Lipid composition of whole eye from wild-type C57BL/6J mice (negative-mode lipidomics)

Whole eyes from young adult male C57BL/6J mice were extracted and analysed by reversed-phase LC-MS/MS in negative ion mode, with lipids annotated by MS-DIAL 4. Negative mode detects free fatty acids and acidic and ethanolamine phospholipids well. The eye includes the retina, whose photoreceptor membranes are exceptionally rich in docosahexaenoic acid (22:6).

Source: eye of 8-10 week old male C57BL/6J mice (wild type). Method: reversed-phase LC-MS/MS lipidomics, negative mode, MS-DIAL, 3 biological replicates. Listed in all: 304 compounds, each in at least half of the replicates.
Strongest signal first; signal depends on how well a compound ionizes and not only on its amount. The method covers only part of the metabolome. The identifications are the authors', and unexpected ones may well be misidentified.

| rank | compound |
| --- | --- |
| 1 | FA 16:0 |
| 2 | FA 18:1 |
| 3 | PE 18:0_22:6 |
| 4 | PE 22:6_22:6 |
| 5 | PC 16:0_18:1 |
| 6 | PE 16:0_22:6 |
| 7 | PC 16:0_16:0 |
| 8 | PC 16:0_22:6 |
| 9 | PI 18:0_20:4 |
| 10 | PC 18:0_22:6 |
| 11 | PS 22:6_22:6 |
| 12 | HexCer 18:1;O2/24:0 |
| 13 | SM 18:1;O2/16:0 |
| 14 | PC 18:0_18:1 |
| 15 | HexCer 16:1;O2/26:0;O |
| 16 | PE 18:0_20:4 |
| 17 | FA 22:6 |
| 18 | PC 22:6_34:6 |
| 19 | PE O-18:1/22:6 |
| 20 | PS 18:0_22:6 |
| 21 | PE O-16:1/20:4 |
| 22 | SM 18:1;O2/24:0 |
| 23 | FA 20:4 |
| 24 | PI 16:0_20:4 |
| 25 | PE O-16:1/22:6 |
| 26 | FA 18:2 |
| 27 | PE O-18:2/18:1 |
| 28 | PE 18:1_22:6 |
| 29 | PS 18:0_18:1 |
| 30 | PC 16:0_16:1 |
| 31 | PC 16:0_18:0 |
| 32 | PC 16:0_18:2 |
| 33 | PE O-16:1/18:1 |
| 34 | PC 14:0_16:0 |
| 35 | PE O-18:1/20:4 |
| 36 | PC 16:0_20:4 |
| 37 | PE O-18:2/20:4 |
| 38 | PC 22:6_22:6 |
| 39 | PS 22:5_22:6 |
| 40 | PI 18:1_20:4 |
| 41 | PS 18:0_20:4 |
| 42 | Cer 18:1;O2/24:0 |
| 43 | PC 18:1_18:1 |
| 44 | Cer 18:1;O2/24:1 |
| 45 | PE 18:1_18:1 |
| 46 | PE 18:0_18:1 |
| 47 | LPC 16:0 |
| 48 | PS 18:1_18:1 |
| 49 | PC 34:5_22:6 |
| 50 | PE 18:1_20:4 |
| 51 | Cer 18:1;O2/18:0 |
| 52 | FA 16:1 |
| 53 | PC 18:0_20:4 |
| 54 | PE 16:0_18:1 |
| 55 | SM 18:1;O2/24:1 |
| 56 | PG 16:0_18:1 |
| 57 | PE 16:0_20:4 |
| 58 | SM 36:1;O2 |
| 59 | HexCer 18:1;O2/20:0 |
| 60 | HexCer 16:0;O2/24:1;O |
| 61 | HexCer 18:1;O2/22:0 |
| 62 | PE O-18:1/18:1 |
| 63 | LPE 18:0 |
| 64 | Cer 18:1;O2/22:0 |
| 65 | SHexCer 42:2;O2 |
| 66 | Cer 18:1;O2/16:0 |
| 67 | PC 16:0_22:5 |
| 68 | PE O-18:2/22:6 |
| 69 | PI 16:0_22:6 |
| 70 | PE 18:2_22:6 |
| 71 | HexCer 40:1;O3 |
| 72 | FA 17:0 |
| 73 | PS 16:0_18:1 |
| 74 | PI 18:1_18:1 |
| 75 | PI 18:0_22:6 |
| 76 | SM 18:1;O2/22:0 |
| 77 | PC 16:0_20:3 |
| 78 | HexCer 18:1;O2/24:1 |
| 79 | PC 18:1_22:6 |
| 80 | PC 22:6_32:6 |
| 81 | LPC 18:0 |
| 82 | SM 18:0;O2/20:1 |
| 83 | SM 18:1;O2/26:0 |
| 84 | FA 20:1 |
| 85 | PC 18:1_18:2 |
| 86 | PC 22:6_36:6 |
| 87 | PE O-18:1_20:1 |
| 88 | HexCer 18:1;O2/16:0 |
| 89 | PC 32:5_22:6 |
| 90 | LPE 16:0 |
| 91 | PE O-16:1/22:4 |
| 92 | PE 18:0_22:4 |
| 93 | FA 22:5 |
| 94 | SHexCer 42:1;O2 |
| 95 | PE 18:0_22:5 |
| 96 | Cer 18:1;O2/23:0 |
| 97 | PE O-18:0_22:6 |
| 98 | PS 18:1_22:6 |
| 99 | PE 20:3_22:6 |
| 100 | LPE 22:6 |
| 101 | PG 22:6_22:6 |
| 102 | PE O-18:1_22:4 |
| 103 | PS 18:0_22:4 |
| 104 | PC 18:0_20:3 |
| 105 | PG 18:0_22:5;O |
| 106 | PE 16:1_18:1 |
| 107 | HexCer 41:1;O2 |
| 108 | HexCer 16:1;O2/26:1;O |
| 109 | PE 16:0_18:2 |
| 110 | Cer 18:2;O2/18:0 |
| 111 | FA 22:4 |
| 112 | PE 18:0_20:3 |
| 113 | PI 16:0_20:5 |
| 114 | PC 14:0_16:1 |
| 115 | Cer 18:1;O2/20:0 |
| 116 | CL 18:1_18:2_18:2_18:2 |
| 117 | PS 18:0_20:3 |
| 118 | PE 18:1_18:2 |
| 119 | PC 18:2_22:6 |
| 120 | PI 18:0_18:1 |
| 121 | PI 18:1_18:2 |
| 122 | LPE 20:4 |
| 123 | FA 20:3 |
| 124 | HexCer 18:1;O2/18:0 |
| 125 | SM 18:1;O2/24:2 |
| 126 | PE O-18:1/22:5 |
| 127 | PS 42:9 |
| 128 | PC 16:0_20:5 |
| 129 | FA 20:5 |
| 130 | LPE 18:1 |
| 131 | PE 24:5_22:6 |
| 132 | PE O-18:1_20:3 |
| 133 | Cer 18:1;O2/26:0 |
| 134 | PI 18:0_20:3 |
| 135 | PE 20:2_22:6 |
| 136 | PC 16:1_22:6 |
| 137 | PC 15:0_16:0 |
| 138 | LPE O-18:2 |
| 139 | OxPE 18:0_22:5+1O |
| 140 | PE O-18:2/18:2 |
| 141 | PC 16:1_18:2 |
| 142 | PC 24:0_16:1 |
| 143 | CL 18:1_18:1_18:1_18:2 |
| 144 | PC 18:0_22:5 |
| 145 | FA 14:1 |
| 146 | SM 44:2;O2 |
| 147 | GM3 38:1;O2 |
| 148 | PS 16:0_22:6 |
| 149 | FA 34:6 |
| 150 | PC 18:0_20:1 |
| 151 | SM 14:2;O2/20:0 |
| 152 | PG 18:0_20:4 |
| 153 | PC 16:0_34:6 |
| 154 | FA 20:2 |
| 155 | PC 18:2_18:2 |
| 156 | PC 14:0_14:0 |
| 157 | PE O-16:1/20:3 |
| 158 | PC O-18:1/16:0 |
| 159 | PC O-16:1/18:1 |
| 160 | PE O-18:3_20:4 |
| 161 | PE 22:4_22:6 |
| 162 | LPI 18:0 |
| 163 | PE O-16:1/18:2 |
| 164 | PE O-18:1/16:0 |
| 165 | PE O-16:1/20:5 |
| 166 | SM 18:2;O2/22:0 |
| 167 | Cer 18:2;O2/16:0 |
| 168 | CL 18:1_18:2_18:1_18:2 |
| 169 | Cholesterol sulfate |
| 170 | PS 18:0_20:5 |
| 171 | PC 24:0_18:1 |
| 172 | LPC 18:1 |
| 173 | PC 15:0_18:1 |
| 174 | PE O-18:2/20:1 |
| 175 | PI 18:0_22:5 |
| 176 | PC 16:0_32:6 |
| 177 | PE 16:1_22:6 |
| 178 | GM3 34:1;O2 |
| 179 | PS 38:4 |
| 180 | PS 16:1_18:1 |
| 181 | PE O-18:2/16:1 |
| 182 | FA 24:6 |
| 183 | LPC 22:6 |
| 184 | SM 34:0;O2 |
| 185 | PG 18:0_22:6 |
| 186 | PE O-16:1/16:1 |
| 187 | LPS 18:0 |
| 188 | CL 16:0_18:2_18:1_18:2 |
| 189 | PS 24:4_22:5 |
| 190 | PC 22:6_24:6 |
| 191 | LPE O-16:1 |
| 192 | PE O-18:2/22:5 |
| 193 | LPE O-18:1 |
| 194 | PC 17:0_18:1 |
| 195 | SM 18:2;O2/20:0 |
| 196 | PE 16:0_16:1 |
| 197 | PC 18:1_20:1 |
| 198 | PE O-18:1_20:5 |
| 199 | GM3 40:1;O2 |
| 200 | PE O-18:2/22:1 |
| 201 | PG 16:0_20:4 |
| 202 | PE 18:1_20:5 |
| 203 | PC O-16:1/20:4 |
| 204 | Cer 18:2;O2/24:1 |
| 205 | CL 18:2_18:2_18:2_20:3 |
| 206 | PE 17:0_22:6 |
| 207 | PC 18:1_20:2 |
| 208 | OxPS 18:0_22:5+1O |
| 209 | CL 18:2_18:2_18:2_18:2 |
| 210 | SM 40:2;O2 |
| 211 | CL 16:0_18:1_18:1_18:2 |
| 212 | PE 18:1_20:1 |
| 213 | LPC 18:2 |
| 214 | OxPE 16:0_22:6+1O |
| 215 | PC 18:0_20:2 |
| 216 | CL 36:3_38:5 |
| 217 | PS 18:1_20:1 |
| 218 | CL 18:1_18:2_18:2_20:4 |
| 219 | PE 20:1_22:6 |
| 220 | PC 17:0_22:6 |
| 221 | LPI 16:0 |
| 222 | PC O-16:1/16:0 |
| 223 | SM 41:1;O2 |
| 224 | PE O-18:3_22:6 |
| 225 | FA 19:0 |
| 226 | PC 18:1_24:1 |
| 227 | PE 16:0_20:5 |
| 228 | PS 20:3_22:4 |
| 229 | HexCer 42:2;O2 |
| 230 | GM3 42:1;O2 |
| 231 | PE 16:0_18:0 |
| 232 | HexCer 43:1;O2 |
| 233 | CL 18:2_18:2_18:2_22:5 |
| 234 | Cer 18:1;O2/26:1 |
| 235 | PC 18:1_34:6 |
| 236 | CL 18:1_18:2_18:1_20:3 |
| 237 | FA 24:5 |
| 238 | HexCer 16:1;O2/22:0;O |
| 239 | PE 16:0_16:0 |
| 240 | GM3 36:1;O2 |
| 241 | Hex2Cer 42:1;O2 |
| 242 | OxPC 16:0_18:2+1O |
| 243 | PC O-16:0/16:0 |
| 244 | CL 18:2_18:2_18:2_20:4 |
| 245 | PC 18:2_20:2 |
| 246 | CL 38:5_38:5 |
| 247 | PE 20:0_22:6 |
| 248 | PG 16:0_22:6 |
| 249 | PC 16:0_36:6 |
| 250 | CL 18:1_18:1_18:1_18:1 |
| 251 | PE O-16:1/16:0 |
| 252 | PC 20:3_22:6 |
| 253 | PG 18:0_18:1 |
| 254 | PE O-17:1/20:4 |
| 255 | PC 16:0_34:5 |
| 256 | PI 17:0_20:4 |
| 257 | PE O-18:2_20:3 |
| 258 | PC 18:1_22:5 |
| 259 | Cer 18:2;O2/20:0 |
| 260 | FA 19:1 |
| 261 | HexCer 44:1;O2 |
| 262 | PC 16:0_17:0 |
| 263 | PC 18:0_22:4 |
| 264 | PE 18:0_20:1 |
| 265 | LPS 22:6 |
| 266 | CL 36:3_38:4 |
| 267 | OxPE 18:1_22:6+1O |
| 268 | PC 16:1_34:6 |
| 269 | PG 16:0_18:1;O |
| 270 | HexCer 19:0;O2/17:1;O |
| 271 | SM 34:1;O3 |
| 272 | CL 18:1_18:1_18:1_22:6 |
| 273 | Cer 18:0;O2/16:0 |
| 274 | Cer 20:0;O2/24:0 |
| 275 | PS 16:0_20:4 |
| 276 | PC O-16:1/22:6 |
| 277 | PC 20:2_22:6 |
| 278 | Cer-NP t18:0/24:0 |
| 279 | PE 18:0_22:1 |
| 280 | PE 18:0_20:2 |
| 281 | PS 18:1_18:2 |
| 282 | HexCer 44:4;O3 |
| 283 | HexCer 36:1;O2 |
| 284 | PI 20:4_22:6 |
| 285 | CL 34:2_36:4 |
| 286 | HexCer 40:0;O2 |
| 287 | PE 18:2_18:2 |
| 288 | HexCer 40:2;O2 |
| 289 | CL 18:2_18:2_18:2_22:6 |
| 290 | PG 16:0_18:2 |
| 291 | Cer 17:1;O2/26:0 |
| 292 | HexCer 43:2;O2 |
| 293 | PI 40:8 |
| 294 | FA 34:5 |
| 295 | OxPE 18:0_22:6+4O |
| 296 | PS 42:8 |
| 297 | PC 17:1_18:1 |
| 298 | HexCer 21:1;O2/19:1;O |
| 299 | PC 14:0_34:5 |
| 300 | LPE 22:5 |
| 301 | PC 18:2_34:6 |
| 302 | OxPC 16:0_18:2+2O |
| 303 | LPE 18:2 |
| 304 | PE 16:1_18:2 |

Di-DHA species such as PE 22:6_22:6 and PS 22:6_22:6 rank near the top, as expected for photoreceptor outer segment membranes. Phosphatidylcholines with very-long-chain polyunsaturated chains, such as PC 22:6_34:6, are a known feature of the retina.